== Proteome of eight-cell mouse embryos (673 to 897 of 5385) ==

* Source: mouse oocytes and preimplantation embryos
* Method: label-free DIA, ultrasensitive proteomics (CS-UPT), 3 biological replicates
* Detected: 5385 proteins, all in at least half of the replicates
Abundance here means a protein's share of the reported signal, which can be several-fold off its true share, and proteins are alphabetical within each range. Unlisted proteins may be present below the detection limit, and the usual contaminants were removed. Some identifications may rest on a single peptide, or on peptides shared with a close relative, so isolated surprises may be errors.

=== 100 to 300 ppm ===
Short/branched chain specific acyl-CoA dehydrogenase, mitochondrial (Acadsb); Cytosolic acyl coenzyme A thioester hydrolase (Acot7); Actin-related protein 3 (Actr3); Adenosine deaminase (Ada); Alcohol dehydrogenase 1 (Adh1); Afadin (Afdn); A-kinase anchor protein 12 (Akap12); Acidic leucine-rich nuclear phosphoprotein 32 family member B (Anp32b); AP-1 complex subunit mu-2 (Ap1m2); AP-2 complex subunit beta (Ap2b1); MICOS complex subunit Mic27 (Apool); E3 ubiquitin-protein ligase ARIH1 (Arih1); ADP-ribosylation factor-like protein 8B (Arl8b); Actin-related protein 2/3 complex subunit 1B (Arpc1b); Actin-related protein 2/3 complex subunit 5-like protein (Arpc5l); Autophagy protein 5 (Atg5); Bifunctional purine biosynthesis protein ATIC (Atic); Sarcoplasmic/endoplasmic reticulum calcium ATPase 2 (Atp2a2); ATP synthase F(1) complex subunit delta, mitochondrial (Atp5f1d); V-type proton ATPase subunit C 1 (Atp6v1c1); V-type proton ATPase subunit H (Atp6v1h); Calcium/calmodulin-dependent protein kinase type II subunit delta (Camk2d); Cingulin (Cgn).
Cytoskeleton-associated protein 5 (Ckap5); Clathrin light chain A (Clta); Citramalyl-CoA lyase, mitochondrial (Clybl); Cytosolic non-specific dipeptidase (Cndp2); CCR4-NOT transcription complex subunit 1 (Cnot1); COP9 signalosome complex subunit 5 (Cops5); COP9 signalosome complex subunit 6 (Cops6); COP9 signalosome complex subunit 8 (Cops8); Cytochrome c oxidase subunit 5A, mitochondrial (Cox5a); Cytochrome c oxidase subunit 6B1 (Cox6b1); Cysteine sulfinic acid decarboxylase (Csad); Cold shock domain-containing protein E1 (Csde1); Catenin delta-1 (Ctnnd1); Cullin-2 (Cul2); Dolichyl-diphosphooligosaccharide--protein glycosyltransferase subunit DAD1 (Dad1); Aspartate--tRNA ligase, cytoplasmic (Dars1); DCN1-like protein 1 (Dcun1d1); Probable ATP-dependent RNA helicase DDX17 (Ddx17); Dihydroorotate dehydrogenase (quinone), mitochondrial (Dhodh); DnaJ homolog subfamily A member 2 (Dnaja2); Dynamin-2 (Dnm2); Developmental pluripotency-associated protein 2 (Dppa2); Developmentally-regulated GTP-binding protein 2 (Drg2).
Enoyl-CoA hydratase domain-containing protein 3, mitochondrial (Echdc3); Enoyl-CoA delta isomerase 1, mitochondrial (Eci1); Elongation factor-like GTPase 1 (Efl1); 116 kDa U5 small nuclear ribonucleoprotein component (Eftud2); EH domain-containing protein 4 (Ehd4); Eukaryotic translation initiation factor 2 subunit 3, X-linked (Eif2s3x); Eukaryotic translation initiation factor 3 subunit E (Eif3e); Eukaryotic translation initiation factor 3 subunit I (Eif3i); Eukaryotic translation initiation factor 3 subunit J-A (Eif3j1); Eukaryotic initiation factor 4A-II (Eif4a2); Eukaryotic translation initiation factor 4B (Eif4b); Eukaryotic translation initiation factor 4 gamma 1 (Eif4g1); Eukaryotic translation initiation factor 4 gamma 2 (Eif4g2); Eukaryotic translation initiation factor 5A-1 (Eif5a); Elongin-B (Elob); Ergosterol biosynthetic protein 28 homolog (Erg28); Endoplasmic reticulum resident protein 29 (Erp29); S-formylglutathione hydrolase (Esd); Phenylalanine--tRNA ligase alpha subunit (Farsa); rRNA 2'-O-methyltransferase fibrillarin (Fbl); Fibronectin type III and SPRY domain-containing protein 1 (Fsd1); Gem-associated protein 5 (Gemin5); GDP-L-fucose synthase (Gfus).
Glyoxalase domain-containing protein 4 (Glod4); Glutaredoxin-3 (Glrx3); Glucosamine-6-phosphate deaminase 2 (Gnpda2); Growth factor receptor-bound protein 2 (Grb2); Heterogeneous nuclear ribonucleoprotein A3 (Hnrnpa3); Heterogeneous nuclear ribonucleoprotein D0 (Hnrnpd); Heterogeneous nuclear ribonucleoprotein F (Hnrnpf); Homeobox protein Hox-D11 (Hoxd11/Hoxa11/Hoxc11); Hypoxanthine-guanine phosphoribosyltransferase (Hprt1); Iron-sulfur cluster co-chaperone protein HscB (Hscb); 3-hydroxyacyl-CoA dehydrogenase type-2 (Hsd17b10); Isoamyl acetate-hydrolyzing esterase 1 homolog (Iah1); Cation-independent mannose-6-phosphate receptor (Igf2r); Ras GTPase-activating-like protein IQGAP2 (Iqgap2); IST1 homolog (Ist1); Junction plakoglobin (Jup); Lysine--tRNA ligase (Kars1); Kinesin-like protein KIF11 (Kif11); Importin subunit alpha-4 (Kpna3); Serine beta-lactamase-like protein LACTB, mitochondrial (Lactb); Lysosome-associated membrane glycoprotein 1 (Lamp1); Leucine--tRNA ligase, cytoplasmic (Lars1); Lamin-B1 (Lmnb1).
Leucine-rich repeat-containing protein 40 (Lrrc40); U6 snRNA-associated Sm-like protein LSm6 (Lsm6); U6 snRNA-associated Sm-like protein LSm7 (Lsm7); Dual specificity mitogen-activated protein kinase kinase 4 (Map2k4); Microtubule-associated protein RP/EB family member 1 (Mapre1); Microtubule-associated protein RP/EB family member 2 (Mapre2); DNA replication licensing factor MCM2 (Mcm2); DNA replication licensing factor MCM3 (Mcm3); DNA replication licensing factor MCM4 (Mcm4); DNA replication licensing factor MCM5 (Mcm5); DNA replication licensing factor MCM7 (Mcm7); MICOS complex subunit MIC13 (Micos13); Malectin (Mlec); Myosin phosphatase Rho-interacting protein (Mprip); 3-mercaptopyruvate sulfurtransferase (Mpst); Unconventional myosin-Vb (Myo5b); Myogenin (Myog); N-alpha-acetyltransferase 35, NatC auxiliary subunit (Naa35); N-alpha-acetyltransferase 50 (Naa50); NAD kinase 2, mitochondrial (Nadk2); N-acetylneuraminate-9-phosphate synthase (Nans); Nck-associated protein 1 (Nckap1); Protein NipSnap homolog 1 (Nipsnap1).
Notchless protein homolog 1 (Nle1); NACHT, LRR and PYD domains-containing protein 9A (Nlrp9a); Puromycin-sensitive aminopeptidase (Npepps); RNA cytosine C(5)-methyltransferase NSUN2 (Nsun2); Nuclear transport factor 2 (Nutf2); Oogenesin-1 (Oog1); Dynamin-like GTPase OPA1, mitochondrial (Opa1); Protein kinase C and casein kinase substrate in neurons protein 2 (Pacsin2); Platelet-activating factor acetylhydrolase IB subunit alpha2 (Pafah1b2); Presenilin-associated rhomboid-like protein, mitochondrial (Parl); PAX3- and PAX7-binding protein 1 (Paxbp1); Pyruvate dehydrogenase protein X component, mitochondrial (Pdhx); 3-phosphoinositide-dependent protein kinase 1 (Pdpk1); Na(+)/H(+) exchange regulatory cofactor NHE-RF3 (Pdzk1); Prefoldin subunit 1 (Pfdn1); Prefoldin subunit 2 (Pfdn2); ATP-dependent 6-phosphofructokinase, liver type (Pfkl); Phosphoglycerate mutase 1 (Pgam1); Phosphoglucomutase-1 (Pgm1); Membrane-associated progesterone receptor component 2 (Pgrmc2); Phosphatidylserine decarboxylase proenzyme, mitochondrial (Pisd); PITH domain-containing protein 1 (Pithd1); Plastin-3 (Pls3).
DNA-directed RNA polymerases I and III subunit RPAC1 (Polr1c); Protein phosphatase 1A (Ppm1a); Serine/threonine-protein phosphatase PP1-alpha catalytic subunit (Ppp1ca); 5'-AMP-activated protein kinase catalytic subunit alpha-1 (Prkaa1); Glucosidase 2 subunit beta (Prkcsh); Thymus-specific serine protease (Prss16); Exopolyphosphatase PRUNE1 (Prune1); Phosphoserine aminotransferase (Psat1); Proteasome subunit alpha type-2 (Psma2); Proteasome subunit alpha type-5 (Psma5); Proteasome subunit beta type-2 (Psmb2); Proteasome subunit beta type-5 (Psmb5); 26S proteasome regulatory subunit 6B (Psmc4); 26S proteasome regulatory subunit 10B (Psmc6); 26S proteasome non-ATPase regulatory subunit 1 (Psmd1); 26S proteasome non-ATPase regulatory subunit 12 (Psmd12); 26S proteasome non-ATPase regulatory subunit 14 (Psmd14); 26S proteasome non-ATPase regulatory subunit 2 (Psmd2); 26S proteasome non-ATPase regulatory subunit 3 (Psmd3); 26S proteasome non-ATPase regulatory subunit 6 (Psmd6); 26S proteasome non-ATPase regulatory subunit 8 (Psmd8); Polypyrimidine tract-binding protein 2 (Ptbp2); Tyrosine-protein phosphatase non-receptor type 11 (Ptpn11).
Ras-related protein Rab-18 (Rab18); Geranylgeranyl transferase type-2 subunit alpha (Rabggta); UV excision repair protein RAD23 homolog B (Rad23b); RAB11-binding protein RELCH (Relch); Transforming protein RhoA (Rhoa); E3 ubiquitin-protein ligase RNF114 (Rnf114); E3 ubiquitin-protein ligase RNF185 (Rnf185); Large ribosomal subunit protein uL24 (Rpl26); Large ribosomal subunit protein eL28 (Rpl28); Large ribosomal subunit protein eL30 (Rpl30); Large ribosomal subunit protein eL42 (Rpl36a); Large ribosomal subunit protein eL38 (Rpl38); Large ribosomal subunit protein uL18 (Rpl5); Small ribosomal subunit protein eS10 (Rps10); Small ribosomal subunit protein eS12 (Rps12); Small ribosomal subunit protein uS8 (Rps15a); Ribonucleoside-diphosphate reductase subunit M2 (Rrm2); Ribonucleoside-diphosphate reductase subunit M2 B (Rrm2b); Protein S100-A9 (S100a9); Phosphatidylinositol-3-phosphatase SAC1 (Sacm1l); SAP domain-containing ribonucleoprotein (Sarnp); Spliceosome associated factor 3, U4/U6 recycling protein (Sart3); Ribosome maturation protein SBDS (Sbds).
Sterol carrier protein 2 (Scp2); Vesicle-trafficking protein SEC22b (Sec22b); Small glutamine-rich tetratricopeptide repeat-containing protein alpha (Sgta); Ski oncogene (Ski); Solute carrier family 45 member 3 (Slc45a3); SWI/SNF-related matrix-associated actin-dependent regulator of chromatin subfamily A member 5 (Smarca5); Superoxide dismutase [Mn], mitochondrial (Sod2); Serine/arginine repetitive matrix protein 2 (Srrm2); Serine/arginine-rich splicing factor 4 (Srsf4); Serine-threonine kinase receptor-associated protein (Strap); Surfeit locus protein 4 (Surf4); Synaptojanin-1 (Synj1); Synaptophysin-like protein 1 (Sypl1); TAR DNA-binding protein 43 (Tardbp); Threonine--tRNA ligase 1, cytoplasmic (Tars1); Transferrin receptor protein 1 (Tfrc); Transketolase-like protein 2 (Tktl2); Transmembrane 9 superfamily member 2 (Tm9sf2); Transportin-1 (Tnpo1); Mitochondrial import receptor subunit TOM70 (Tomm70); Heat shock protein 75 kDa, mitochondrial (Trap1); Trafficking protein particle complex subunit 3 (Trappc3); Tubulin alpha-4A chain (Tuba4a).
Tubulin beta-1 chain (Tubb1); Thioredoxin domain-containing protein 17 (Txndc17); Thioredoxin domain-containing protein 5 (Txndc5); Ubiquitin-like modifier-activating enzyme 6 (Uba6); Ubiquitin-conjugating enzyme E2 Z (Ube2z); Ubiquitin domain-containing protein UBFD1 (Ubfd1); Regulator of nonsense transcripts 1 (Upf1); Cytochrome b-c1 complex subunit 7 (Uqcrb); Cytochrome b-c1 complex subunit 8 (Uqcrq); Ubiquitin carboxyl-terminal hydrolase 15 (Usp15); Vinculin (Vcl); Vacuolar protein sorting-associated protein 26A (Vps26a); WD repeat-containing protein 82 (Wdr82); Exportin-1 (Xpo1); Exportin-7 (Xpo7); Transcriptional coactivator YAP1 (Yap1); Cytoplasmic 60S subunit biogenesis factor ZNF622 (Znf622); Protein zwilch homolog (Zwilch).